# Plectin/eS10 N-terminal domain-containing protein (rps-10), Caenorhabditis elegans [O01869]

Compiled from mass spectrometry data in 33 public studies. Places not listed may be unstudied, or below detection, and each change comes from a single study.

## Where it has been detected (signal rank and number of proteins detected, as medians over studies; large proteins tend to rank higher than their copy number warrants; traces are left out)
  adult worm	no. 8 of 2100 (1 study)
  larva	no. 32 of 3300 (1 study)
  embryo	no. 44 of 1900 (1 study)
  whole organism	no. 87 of 4100 (6 studies, 28 to 220)
  dauer larva	no. 78 of 3100 (1 study)
  whole body	no. 85 of 3300 (8 studies, middle half 63 to 130)
  gonad	no. 76 of 2500 (1 study)
  intestine	no. 89 of 2100 (1 study)
  L4 larva	no. 120 of 1700 (1 study)
  germline	no. 91 of 720 (1 study)
  whole animal	no. 410 of 4700 (4 studies, 140 to 690)
  young adult	no. 330 of 3000 (4 studies, 120 to 2700)
  whole worm	no. 230 of 1400 (1 study)

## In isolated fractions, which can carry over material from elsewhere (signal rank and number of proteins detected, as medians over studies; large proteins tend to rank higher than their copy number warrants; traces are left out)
  whole animal, polysomes	no. 35 of 2900 (1 study)
  whole animal, insoluble fraction	no. 160 of 3900 (1 study)
  whole-animal lysate, insoluble fraction	no. 140 of 2700 (1 study)
  larva, soluble fraction	no. 85 of 790 (1 study)
  whole-animal lysate, soluble fraction	no. 210 of 4000 (1 study)

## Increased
  whole daf-2(e1370) mutant Caenorhabditis elegans larvae | L3 larvae (exiting dauer) vs dauer larvae | 1.7x (n=3)

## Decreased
  single whole adult Caenorhabditis elegans worms | adult day 10 vs adult day 1 | 4x (n=10)
  single whole adult Caenorhabditis elegans worms | adult day 5 vs adult day 1 | 3.3x (n=11)
  whole L1 larvae of Caenorhabditis elegans (wild type N2) | UV-B (60 mJ/cm2, 6 h) vs mock treatment | 1.6x (n=5)
  whole L1 larvae of Caenorhabditis elegans lin-52(n771) mutants | UV-B (60 mJ/cm2, 6 h) vs mock treatment | 1.5x (n=5)
  whole adult C. elegans worms | day 15 vs day 1 of adulthood, wild type | 1.8x (n=4)
  whole adult Caenorhabditis elegans worms fed E. coli HT115 | tif-1A RNAi vs control RNAi at adult day 12 | 1.9x (n=5)
  whole adult Caenorhabditis elegans worms fed E. coli HT115 | adult day 12 vs adult day 2, both control RNAi | 1.7x (n=5)

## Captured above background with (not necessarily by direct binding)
  GFP-Trap pull-downs from Caenorhabditis elegans | GCN-1 pull-down vs N2 control | 4.1x (n=3)
  oligo(dT) pull-downs from young adult wild-type Caenorhabditis elegans worms | UV-crosslinked vs non-crosslinked oligo(dT) capture, wild type | 8.2x (n=2)

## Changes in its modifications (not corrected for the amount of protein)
  K125 ubiquitination (diGly remnant on lysine) (O01869): whole day-5 adult Caenorhabditis elegans worms | rpn-6 RNAi vs empty-vector RNAi | 1.8x lower (n=3)